## Glycerol kinase overexpression versus GFP in HEK293T cells with reconstituted ChREBP-MLX: metabolite changes

HEK293T cells carrying the glucose-responsive transcription factor ChREBP and its partner MLX were transfected with glycerol kinase or with GFP as a control, and polar metabolites were measured 48 hours later. Glycerol kinase phosphorylates glycerol to glycerol 3-phosphate, a candidate ligand that activates ChREBP.

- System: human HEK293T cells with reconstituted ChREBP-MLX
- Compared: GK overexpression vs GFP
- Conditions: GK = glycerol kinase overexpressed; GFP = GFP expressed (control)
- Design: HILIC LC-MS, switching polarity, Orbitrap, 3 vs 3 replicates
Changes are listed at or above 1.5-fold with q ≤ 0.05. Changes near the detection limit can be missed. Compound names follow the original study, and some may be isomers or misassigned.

Of 136 compounds compared, none was higher and 1 lower in “GK” than in “GFP”.

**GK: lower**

| name | fold | same direction in | q |
| --- | --- | --- | --- |
| Glycerol | 6.3× | 3/3 | 6e-06 |

Glycerol is lower with glycerol kinase, which fits the enzyme converting it to glycerol 3-phosphate. Glycerol 3-phosphate itself did not pass the test for change.